**TBC1 domain containing kinase (Tbck), Rattus norvegicus**

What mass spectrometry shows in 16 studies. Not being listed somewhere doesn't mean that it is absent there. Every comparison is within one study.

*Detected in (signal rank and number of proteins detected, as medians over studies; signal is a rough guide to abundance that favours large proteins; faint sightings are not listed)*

* NR8383 cells [no. 740 of 6000 (1 study)]
* medial amygdala [no. 2000 of 4500 (1 study)]
* hippocampus [no. 3100 of 8500 (2 studies, 2600 to 3700)]
* spinal cord [no. 3000 of 6700 (2 studies, 2700 to 3300)]
* frontal cortex [no. 3400 of 6700 (1 study)]
* nucleus accumbens [no. 2800 of 4600 (1 study)]
* liver [no. 3500 of 5900 (2 studies, 3200 to 3800)]
* kidney [no. 4000 of 7600 (2 studies, 3200 to 4800)]
* cerebellum molecular layer [no. 3300 of 5100 (1 study)]
* neurointermediate lobe of pituitary [no. 4600 of 7400 (2 studies, 4500 to 4600)]
* bone marrow mesenchymal stromal cells [no. 4900 of 7300 (1 study)]
* INS-1E cells [no. 6700 of 10000 (1 study)]

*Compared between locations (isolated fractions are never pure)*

* cytoplasm vs total lysate [Rattus norvegicus INS-1E cells]: 2.5× higher (n=3)